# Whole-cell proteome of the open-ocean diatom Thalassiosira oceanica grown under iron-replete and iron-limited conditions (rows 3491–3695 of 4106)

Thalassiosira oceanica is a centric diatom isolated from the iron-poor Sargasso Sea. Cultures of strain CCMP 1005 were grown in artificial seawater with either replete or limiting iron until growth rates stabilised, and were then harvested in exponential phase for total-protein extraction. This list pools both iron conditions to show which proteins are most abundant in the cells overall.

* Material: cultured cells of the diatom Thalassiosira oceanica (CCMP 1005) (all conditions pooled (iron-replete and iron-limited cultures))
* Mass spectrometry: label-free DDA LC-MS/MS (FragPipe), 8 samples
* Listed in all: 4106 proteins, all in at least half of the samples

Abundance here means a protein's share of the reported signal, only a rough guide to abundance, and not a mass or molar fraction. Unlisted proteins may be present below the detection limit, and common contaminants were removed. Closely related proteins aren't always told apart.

3491. USP domain-containing protein (THAOC_02339)	3.6 ppm, detected in 7 of 8
3492. Uncharacterized protein (THAOC_27318)	3.6 ppm, detected in 5 of 8
3493. Arginine kinase (THAOC_25511)	3.6 ppm, detected in 5 of 8
3494. Chitin-binding type-1 domain-containing protein (THAOC_02811)	3.6 ppm, detected in 5 of 8
3495. LRRNT_2 domain-containing protein (THAOC_10236)	3.5 ppm
3496. 4a-hydroxytetrahydrobiopterin dehydratase (THAOC_18151)	3.5 ppm, detected in 5 of 8
3497. Histone deacetylase interacting domain-containing protein (THAOC_21823)	3.5 ppm, detected in 6 of 8
3498. Uncharacterized protein (THAOC_01505)	3.5 ppm, detected in 6 of 8
3499. TPR_REGION domain-containing protein (THAOC_08818)	3.5 ppm, detected in 6 of 8
3500. Uncharacterized protein (THAOC_06561)	3.5 ppm, detected in 6 of 8
3501. Uncharacterized protein (THAOC_16285)	3.5 ppm, detected in 5 of 8
3502. SOUL heme-binding protein (THAOC_03578)	3.5 ppm, detected in 5 of 8
3503. Uncharacterized protein (THAOC_31627)	3.5 ppm, detected in 6 of 8
3504. Nascent polypeptide-associated complex subunit alpha-like UBA domain-containing protein (THAOC_30849)	3.5 ppm, detected in 4 of 8
3505. Importin N-terminal domain-containing protein (THAOC_16809)	3.5 ppm, detected in 5 of 8
3506. DSBA-like thioredoxin domain-containing protein (THAOC_02360)	3.4 ppm, detected in 6 of 8
3507. Uncharacterized protein (THAOC_03601)	3.4 ppm, detected in 6 of 8
3508. Uncharacterized protein (THAOC_32298)	3.4 ppm, detected in 4 of 8
3509. Peptidase M50 domain-containing protein (THAOC_13611)	3.4 ppm, detected in 6 of 8
3510. Sulfatase-modifying factor enzyme domain-containing protein (THAOC_32956)	3.4 ppm, detected in 7 of 8
3511. Uncharacterized protein (THAOC_30958)	3.4 ppm, detected in 6 of 8
3512. Uncharacterized protein (THAOC_30277)	3.4 ppm, detected in 5 of 8
3513. FAD/NAD(P)-binding domain-containing protein (THAOC_14406)	3.4 ppm, detected in 4 of 8
3514. Beta-lactamase-related domain-containing protein (THAOC_19154)	3.4 ppm, detected in 5 of 8
3515. Conserved oligomeric Golgi complex subunit 3 (THAOC_33391)	3.4 ppm, detected in 5 of 8
3516. Uncharacterized protein (THAOC_33750)	3.4 ppm, detected in 7 of 8
3517. Uncharacterized protein (THAOC_18526)	3.4 ppm, detected in 4 of 8
3518. Methyltransferase type 11 domain-containing protein (THAOC_17116)	3.4 ppm, detected in 4 of 8
3519. Uncharacterized protein (THAOC_34414)	3.4 ppm, detected in 6 of 8
3520. Orn_Arg_deC_N domain-containing protein (THAOC_30934)	3.4 ppm, detected in 5 of 8
3521. Methyltransf_11 domain-containing protein (THAOC_04024)	3.4 ppm, detected in 5 of 8
3522. S5A_REDUCTASE domain-containing protein (THAOC_21670)	3.4 ppm, detected in 7 of 8
3523. Uncharacterized protein (THAOC_26238)	3.4 ppm, detected in 6 of 8
3524. S1 motif domain-containing protein (THAOC_29081)	3.4 ppm, detected in 5 of 8
3525. Exostosin GT47 domain-containing protein (THAOC_37505)	3.4 ppm, detected in 6 of 8
3526. FAD dependent oxidoreductase domain-containing protein (THAOC_16086)	3.4 ppm, detected in 7 of 8
3527. Uncharacterized protein (THAOC_36801)	3.4 ppm, detected in 6 of 8
3528. Bestrophin homolog (THAOC_06361)	3.4 ppm
3529. Polysaccharide biosynthesis protein C-terminal domain-containing protein (THAOC_10034)	3.4 ppm, detected in 4 of 8
3530. Uncharacterized protein (THAOC_12512)	3.4 ppm, detected in 4 of 8
3531. YbaK/aminoacyl-tRNA synthetase-associated domain-containing protein (THAOC_09845)	3.4 ppm, detected in 6 of 8
3532. HSF_DOMAIN domain-containing protein (THAOC_10305)	3.4 ppm, detected in 6 of 8
3533. CP-type G domain-containing protein (THAOC_34725)	3.4 ppm
3534. Uncharacterized protein (THAOC_15503)	3.4 ppm, detected in 4 of 8
3535. Uncharacterized protein (THAOC_12261)	3.3 ppm, detected in 4 of 8
3536. LSM12 anticodon-binding domain-containing protein (THAOC_06691)	3.3 ppm, detected in 5 of 8
3537. Mitochondrial import inner membrane translocase subunit TIM23 (THAOC_14881)	3.3 ppm, detected in 5 of 8
3538. protochlorophyllide reductase (THAOC_20867)	3.3 ppm, detected in 5 of 8
3539. RRM domain-containing protein (THAOC_36153)	3.3 ppm, detected in 5 of 8
3540. Uncharacterized protein (THAOC_06972)	3.3 ppm, detected in 5 of 8
3541. Uncharacterized protein (THAOC_28068)	3.3 ppm, detected in 6 of 8
3542. Cyanate hydratase (CYN)	3.3 ppm, detected in 6 of 8
3543. CRAL-TRIO domain-containing protein (THAOC_11558)	3.3 ppm, detected in 5 of 8
3544. PsbP C-terminal domain-containing protein (THAOC_26500)	3.3 ppm, detected in 5 of 8
3545. Bromo domain-containing protein (THAOC_35209)	3.3 ppm, detected in 4 of 8
3546. Uncharacterized protein (THAOC_28563)	3.3 ppm, detected in 6 of 8
3547. peptidylprolyl isomerase (THAOC_22006)	3.3 ppm, detected in 7 of 8
3548. CW-type domain-containing protein (THAOC_26123)	3.3 ppm, detected in 6 of 8
3549. monogalactosyldiacylglycerol synthase (THAOC_12907)	3.3 ppm, detected in 6 of 8
3550. Uncharacterized protein (THAOC_08534)	3.3 ppm, detected in 7 of 8
3551. Polysacc_synt_C domain-containing protein (THAOC_01946)	3.3 ppm, detected in 6 of 8
3552. PITH domain-containing protein (THAOC_30658)	3.3 ppm, detected in 5 of 8
3553. FAD-binding FR-type domain-containing protein (THAOC_09648)	3.3 ppm, detected in 7 of 8
3554. tRNA/rRNA methyltransferase SpoU type domain-containing protein (THAOC_25651)	3.3 ppm, detected in 6 of 8
3555. Uncharacterized protein (THAOC_14974)	3.3 ppm, detected in 6 of 8
3556. Carbam_trans_N domain-containing protein (THAOC_34737)	3.3 ppm, detected in 5 of 8
3557. Uncharacterized protein (THAOC_03994)	3.3 ppm, detected in 7 of 8
3558. Ubiquitin fusion degradation protein UFD1 N-terminal subdomain 2 domain-containing protein (THAOC_14958)	3.2 ppm, detected in 7 of 8
3559. Methyltransferase domain-containing protein (THAOC_20517)	3.2 ppm, detected in 6 of 8
3560. GST N-terminal domain-containing protein (THAOC_15606)	3.2 ppm, detected in 5 of 8
3561. Plastid lipid-associated protein/fibrillin conserved domain-containing protein (THAOC_31443)	3.2 ppm, detected in 5 of 8
3562. Uncharacterized protein (THAOC_33070)	3.2 ppm, detected in 5 of 8
3563. HSF-type DNA-binding domain-containing protein (THAOC_18003)	3.2 ppm, detected in 5 of 8
3564. Uncharacterized protein (THAOC_02290)	3.2 ppm, detected in 4 of 8
3565. PDEase domain-containing protein (THAOC_24468)	3.2 ppm, detected in 7 of 8
3566. Nicotinate-nucleotide pyrophosphorylase [carboxylating] (THAOC_12294)	3.2 ppm, detected in 6 of 8
3567. Uncharacterized protein (THAOC_37546)	3.2 ppm, detected in 5 of 8
3568. Phospholipid:diacylglycerol acyltransferase (THAOC_23462)	3.2 ppm, detected in 5 of 8
3569. ABC transporter domain-containing protein (THAOC_33977)	3.2 ppm, detected in 7 of 8
3570. peptide-methionine (S)-S-oxide reductase (THAOC_32295)	3.2 ppm, detected in 5 of 8
3571. PPR_long domain-containing protein (THAOC_00867)	3.2 ppm, detected in 4 of 8
3572. DNA replication licensing factor MCM3 (THAOC_04529)	3.2 ppm, detected in 5 of 8
3573. H15 domain-containing protein (THAOC_35731)	3.2 ppm, detected in 4 of 8
3574. Uncharacterized protein (THAOC_28950)	3.2 ppm, detected in 4 of 8
3575. SAYSvFN domain-containing protein (THAOC_30118)	3.2 ppm, detected in 6 of 8
3576. Exostosin domain-containing protein (THAOC_07045)	3.2 ppm, detected in 4 of 8
3577. Uncharacterized protein (THAOC_05294)	3.2 ppm, detected in 7 of 8
3578. EF-hand domain-containing protein (THAOC_26480)	3.2 ppm, detected in 7 of 8
3579. Uncharacterized protein (THAOC_05108)	3.2 ppm
3580. Intimal thickness related receptor IRP domain-containing protein (THAOC_37247)	3.1 ppm, detected in 6 of 8
3581. Peptidase C14 caspase domain-containing protein (THAOC_05328)	3.1 ppm, detected in 5 of 8
3582. Uncharacterized protein (THAOC_29152)	3.1 ppm, detected in 7 of 8
3583. Uncharacterized protein (THAOC_28138)	3.1 ppm, detected in 5 of 8
3584. Uncharacterized protein (THAOC_11377)	3.1 ppm, detected in 6 of 8
3585. HTH La-type RNA-binding domain-containing protein (THAOC_25534)	3.1 ppm, detected in 5 of 8
3586. peptidylprolyl isomerase (THAOC_06998)	3.1 ppm
3587. Ubiquitin-activating enzyme E1 C-terminal domain-containing protein (THAOC_26819)	3.1 ppm, detected in 6 of 8
3588. EF-hand domain-containing protein (THAOC_36179)	3.1 ppm, detected in 6 of 8
3589. Bacterial bifunctional deaminase-reductase C-terminal domain-containing protein (THAOC_21535)	3.1 ppm, detected in 6 of 8
3590. Uncharacterized protein (THAOC_02598)	3.1 ppm, detected in 6 of 8
3591. Oxidoreductase (THAOC_33633)	3.1 ppm, detected in 5 of 8
3592. Uncharacterized protein (THAOC_13541)	3.1 ppm, detected in 7 of 8
3593. Uncharacterized protein (THAOC_13031)	3 ppm, detected in 5 of 8
3594. Uncharacterized protein (THAOC_20062)	3 ppm, detected in 5 of 8
3595. RING-type domain-containing protein (THAOC_18854)	3 ppm, detected in 6 of 8
3596. ApaG domain-containing protein (THAOC_33049)	3 ppm, detected in 4 of 8
3597. SLC41A/MgtE integral membrane domain-containing protein (THAOC_34603)	3 ppm, detected in 5 of 8
3598. ZT_dimer domain-containing protein (THAOC_12713)	3 ppm, detected in 4 of 8
3599. Uncharacterized protein (THAOC_33106)	3 ppm
3600. MYND-type domain-containing protein (THAOC_22978)	3 ppm, detected in 7 of 8
3601. Uncharacterized protein (THAOC_32958)	3 ppm, detected in 5 of 8
3602. Uncharacterized protein (THAOC_10551)	3 ppm, detected in 7 of 8
3603. Cytochrome P450 (THAOC_31055)	3 ppm, detected in 4 of 8
3604. Methyltransferase FkbM domain-containing protein (THAOC_00775)	3 ppm, detected in 5 of 8
3605. Uncharacterized protein (THAOC_06321)	3 ppm, detected in 6 of 8
3606. tRNA pseudouridine(55) synthase (THAOC_08308)	3 ppm, detected in 6 of 8
3607. AB hydrolase-1 domain-containing protein (THAOC_30457)	3 ppm, detected in 6 of 8
3608. CUE domain-containing protein (THAOC_31918)	3 ppm, detected in 5 of 8
3609. SdrD_B domain-containing protein (THAOC_02028)	3 ppm, detected in 5 of 8
3610. Helicase-associated domain-containing protein (THAOC_04697)	3 ppm, detected in 5 of 8
3611. Cation/H+ exchanger domain-containing protein (THAOC_35334)	3 ppm, detected in 5 of 8
3612. TPM domain-containing protein (THAOC_21502)	3 ppm, detected in 4 of 8
3613. Cation/H+ exchanger domain-containing protein (THAOC_00508)	3 ppm, detected in 4 of 8
3614. FAD-binding domain-containing protein (THAOC_13343)	3 ppm, detected in 6 of 8
3615. PAP_fibrillin domain-containing protein (THAOC_35579)	3 ppm, detected in 6 of 8
3616. AP complex subunit sigma (THAOC_31981)	3 ppm, detected in 6 of 8
3617. PDZ domain-containing protein (THAOC_31465)	2.9 ppm, detected in 4 of 8
3618. SRP54-type proteins GTP-binding domain-containing protein (THAOC_02125)	2.9 ppm, detected in 5 of 8
3619. Uncharacterized protein (THAOC_08082)	2.9 ppm
3620. 50S ribosomal protein L22 (THAOC_08501)	2.9 ppm, detected in 4 of 8
3621. Uncharacterized protein (THAOC_14280)	2.9 ppm, detected in 6 of 8
3622. PABS domain-containing protein (THAOC_33496)	2.9 ppm, detected in 5 of 8
3623. Eukaryotic translation initiation factor 5B (THAOC_11369)	2.9 ppm, detected in 5 of 8
3624. Transporter (THAOC_22149)	2.9 ppm, detected in 4 of 8
3625. NADP-dependent oxidoreductase domain-containing protein (THAOC_14511)	2.9 ppm, detected in 5 of 8
3626. Trs120/TRAPPC9 N-terminal domain-containing protein (THAOC_01917)	2.9 ppm, detected in 5 of 8
3627. ubiquitinyl hydrolase 1 (THAOC_03579)	2.9 ppm, detected in 7 of 8
3628. ATP-dependent RNA helicase FAL1 (THAOC_13729)	2.9 ppm, detected in 6 of 8
3629. Cns1/TTC4 wheel domain-containing protein (THAOC_09788)	2.9 ppm, detected in 5 of 8
3630. Uncharacterized protein (THAOC_03069)	2.9 ppm, detected in 4 of 8
3631. Uncharacterized protein (THAOC_21465)	2.9 ppm, detected in 6 of 8
3632. peptidylprolyl isomerase (THAOC_03351)	2.9 ppm, detected in 6 of 8
3633. Plastid lipid-associated protein/fibrillin conserved domain-containing protein (THAOC_30049)	2.9 ppm, detected in 5 of 8
3634. KOW domain-containing protein (THAOC_32628)	2.9 ppm, detected in 6 of 8
3635. TAFII55 protein conserved region domain-containing protein (THAOC_09548)	2.9 ppm, detected in 4 of 8
3636. LNR domain-containing protein (THAOC_37012)	2.9 ppm, detected in 6 of 8
3637. Glycos_transf_1 domain-containing protein (THAOC_30657)	2.9 ppm, detected in 7 of 8
3638. ADP,ATP carrier protein (THAOC_00278)	2.9 ppm, detected in 6 of 8
3639. Uncharacterized protein (THAOC_32954)	2.8 ppm, detected in 7 of 8
3640. MYG1 protein (THAOC_28524)	2.8 ppm, detected in 5 of 8
3641. Conserved oligomeric Golgi complex subunit 4 C-terminal domain-containing protein (THAOC_33083)	2.8 ppm, detected in 5 of 8
3642. AB hydrolase-1 domain-containing protein (THAOC_03936)	2.8 ppm, detected in 5 of 8
3643. Kringle domain-containing protein (THAOC_35562)	2.8 ppm, detected in 5 of 8
3644. Polyketide cyclase/dehydrase (THAOC_21494)	2.8 ppm, detected in 5 of 8
3645. Inositol-1-monophosphatase (THAOC_15744)	2.8 ppm, detected in 7 of 8
3646. PNPLA domain-containing protein (THAOC_31968)	2.8 ppm, detected in 7 of 8
3647. Uncharacterized protein (THAOC_19199)	2.8 ppm, detected in 6 of 8
3648. ANK_REP_REGION domain-containing protein (THAOC_23981)	2.8 ppm, detected in 4 of 8
3649. NnrU domain-containing protein (THAOC_12838)	2.8 ppm, detected in 6 of 8
3650. Alpha/beta hydrolase fold-3 domain-containing protein (THAOC_06507)	2.8 ppm, detected in 4 of 8
3651. LETM1 domain-containing protein (THAOC_29929)	2.8 ppm, detected in 5 of 8
3652. GST N-terminal domain-containing protein (THAOC_09490)	2.8 ppm, detected in 4 of 8
3653. Feruloyl esterase (THAOC_02632)	2.8 ppm, detected in 7 of 8
3654. Major facilitator superfamily (MFS) profile domain-containing protein (THAOC_08070)	2.8 ppm, detected in 6 of 8
3655. ShKT domain-containing protein (THAOC_31803)	2.8 ppm, detected in 5 of 8
3656. HSF-type DNA-binding domain-containing protein (THAOC_16297)	2.8 ppm, detected in 5 of 8
3657. DUF2470 domain-containing protein (THAOC_13450)	2.8 ppm, detected in 7 of 8
3658. Uncharacterized protein (THAOC_04381)	2.8 ppm, detected in 5 of 8
3659. Arf-GAP domain-containing protein (THAOC_20446)	2.8 ppm, detected in 5 of 8
3660. Protein kinase domain-containing protein (THAOC_35021)	2.8 ppm, detected in 6 of 8
3661. Major facilitator superfamily (MFS) profile domain-containing protein (THAOC_28652)	2.8 ppm, detected in 5 of 8
3662. 50S ribosomal protein L9, chloroplastic (THAOC_25151)	2.8 ppm, detected in 7 of 8
3663. Uncharacterized protein (THAOC_22671)	2.8 ppm, detected in 6 of 8
3664. VASt domain-containing protein (THAOC_29116)	2.8 ppm, detected in 5 of 8
3665. Protein kinase domain-containing protein (THAOC_15832)	2.8 ppm, detected in 4 of 8
3666. DSBA-like thioredoxin domain-containing protein (THAOC_18880)	2.8 ppm, detected in 5 of 8
3667. HTH cro/C1-type domain-containing protein (THAOC_18150)	2.7 ppm, detected in 5 of 8
3668. PRP3 domain-containing protein (THAOC_15172)	2.7 ppm, detected in 5 of 8
3669. Protein kinase domain-containing protein (THAOC_35479)	2.7 ppm, detected in 5 of 8
3670. Sulfotransferase domain-containing protein (THAOC_05144)	2.7 ppm
3671. SRA1 domain-containing protein (THAOC_24555)	2.7 ppm, detected in 7 of 8
3672. RNA 2-O ribose methyltransferase substrate binding domain-containing protein (THAOC_15352)	2.7 ppm, detected in 4 of 8
3673. REJ domain-containing protein (THAOC_05251)	2.7 ppm, detected in 5 of 8
3674. Apple domain-containing protein (THAOC_15250)	2.7 ppm, detected in 5 of 8
3675. Uncharacterized protein (THAOC_11137)	2.7 ppm, detected in 5 of 8
3676. Uncharacterized protein (THAOC_25321)	2.7 ppm, detected in 5 of 8
3677. Uncharacterized protein (THAOC_15241)	2.7 ppm, detected in 6 of 8
3678. PPIase cyclophilin-type domain-containing protein (THAOC_34134)	2.7 ppm, detected in 7 of 8
3679. HMG box domain-containing protein (THAOC_36770)	2.7 ppm
3680. TYRAAT2-like C-terminal domain-containing protein (THAOC_00304)	2.7 ppm, detected in 6 of 8
3681. THO complex subunit 7 homolog (THAOC_01434)	2.7 ppm, detected in 7 of 8
3682. J domain-containing protein (THAOC_02248)	2.7 ppm, detected in 6 of 8
3683. TVP38/TMEM64 family membrane protein (THAOC_33907)	2.7 ppm, detected in 6 of 8
3684. PUM-HD domain-containing protein (THAOC_18357)	2.7 ppm, detected in 5 of 8
3685. PPIase cyclophilin-type domain-containing protein (THAOC_04394)	2.7 ppm, detected in 6 of 8
3686. Serpin domain-containing protein (THAOC_08006)	2.7 ppm, detected in 5 of 8
3687. JmjC domain-containing protein (THAOC_07551)	2.7 ppm, detected in 7 of 8
3688. Uncharacterized protein (THAOC_20510)	2.7 ppm, detected in 6 of 8
3689. Diphosphomevalonate decarboxylase (THAOC_14117)	2.7 ppm, detected in 5 of 8
3690. Uncharacterized protein (THAOC_06650)	2.7 ppm, detected in 5 of 8
3691. SLATT_fungal domain-containing protein (THAOC_00023)	2.6 ppm, detected in 5 of 8
3692. ShKT domain-containing protein (THAOC_32714)	2.6 ppm, detected in 5 of 8
3693. N-acetyltransferase domain-containing protein (THAOC_32139)	2.6 ppm, detected in 7 of 8
3694. Major facilitator superfamily (MFS) profile domain-containing protein (THAOC_04845)	2.6 ppm, detected in 4 of 8
3695. UBA domain-containing protein (THAOC_02596)	2.6 ppm, detected in 7 of 8